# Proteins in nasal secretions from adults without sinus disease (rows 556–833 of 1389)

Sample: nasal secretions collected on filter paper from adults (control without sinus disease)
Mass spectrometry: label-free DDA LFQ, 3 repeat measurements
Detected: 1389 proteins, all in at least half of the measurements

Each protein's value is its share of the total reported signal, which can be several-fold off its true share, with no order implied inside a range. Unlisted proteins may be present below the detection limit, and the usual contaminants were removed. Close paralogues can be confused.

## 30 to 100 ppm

ABLIM1
ADSS2
AGA
AKR1B1
AKR1C3
AP1B1
APEH
APOC1
ARF4
ARPC4
ARPC5
BAG3
BPNT1
CAND1
CBR3
CCT2
CCT4
CCT5
CCT7
CD14
CES1
CHMP4B
CLIC6
COPB2
CTSS
ECM1
EIF3E
EML2
ERO1A
F13B
GM2A
GMFG
GNPDA1
GYS1
HNRNPM
IFIT2
IFIT3
IGHV1-2
IGHV3-48
IGHV3-53
IGLV4-60
IL1RN
ITIH3
ITLN1
KATNAL2
KPNB1
LY6D
MAT2A
MIF
MYH14
NAPRT
NCF2
OTUB1
PABPC1
PAM
PGLYRP2
PLEC
PPP1R2/PPP1R2B
PRDX4
PSMB1
PSMB10
PSMB2
PSMB3
PSMB4
PSMB8
PSMC2
PSMD11
PSMD2
PTPN6
RAB14
RAB6A/RAB6B
RANBP1
RAP1B/RAP1BL
RETN
SAMHD1
SERPINB13
SERPINB2
SH3GLB2
SPINT1
TARS1
TFG
TMPO
TXNDC5
UAP1
UBE2N/UBE2NL
VPS35

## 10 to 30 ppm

ACLY
ACO2
ACY1
ADIRF
ADK
AGL
AHCYL2/AHCYL1
ALCAM
ALDH1A3
ALDOC
ANXA5
AP1G1
APEX1
APOBR
APOC3
APOM
ARF1/ARF3
ARHGAP1
ASRGL1
ATOX1
ATP5F1B
ATP6V1B2
BLVRA
BOLA2
BTD
C2
C8B
CARHSP1
CASP1
CASP3
CCT6A
CDC37
CDK1
CFHR1
CFHR3/CFHR4
CLEC3B
CLINT1
CLIP2
CLTA
CORO1C
CPA4
CPB2
CPN2
CRNN
CST1
CTNNA1
CTNNB1
CTTN
CYBB
CYRIB
DCPS
DCTN1
DCTN2
DDB1
DNPEP
DSC2
DSG3
DYNC1I2
ECH1
EFEMP1
EIF2S3/EIF2S3B
EIF4H
EPB41L1
EPX
ERH
FKBP1A
FUBP1
FUCA1
FUCA2
GDI1
GMPPB
GNE
GOT2
GPD1L
GPX1
GPX3
GPX4
GRB2
GSPT1/GSPT2
H1-2
H1-5
HEXA
HEXB
HMGN1
HNRNPC
HNRNPH1/HNRNPH2
HTRA1
IDO1
IFI35
IFIT1
IGHV3-49
IGHV3-7
IGHV4-39
IGHV4-59
IGKV1D-12
IGKV2D-28
IGLV2-14
IPO7
ITGAM
JUP
KIF5B
KLK13
KYNU
LAMP1
LAMP2
LRRFIP1
LSM8
LSP1
LXN
LYNX1
LYPD3
LYPLA1
MAN2B1
ME1
MESD
MISP
MMP10
MT1X/MT1G/MT2A/…
MTPN
MYDGF
NACA
NAGA
NAXE
NIBAN2
NSF
NSFL1C
OXSR1
PAFAH1B1
PDLIM5
PFKP
PGM3
PPA2
PRDX3
PRH1
PRKAR2A
PRPS2
PSMD1
PSMD14
PSMD9
PSPH
PTBP1
PTGES3
PTMS
PTRHD1
RAB1B
RAB2A/RAB2B
RAB5C
RAC1/RAC3
RALY
RCSD1
RPL10A
RPL8
RPLP0P6/RPLP0
RPLP2
RPS12
RPS18
RPS19
RPS2
RPS28
RPS3A
SCRN1
SELENOP
SEPTIN9
SIRPA/SIRPB1
SLK
SOD3
SPTBN1
SRSF6
SSB
STAT1
SULT1A1
SYNCRIP
TCP1
TJP2
TMOD3
TRIM16
TRIM29
TSTD1
UBA6
UBE2L3
UFC1
UGDH
USO1
USP14
USP5
VAMP8
VARS1
VMO1
XPNPEP1
XRCC5
YBX1
ZNF185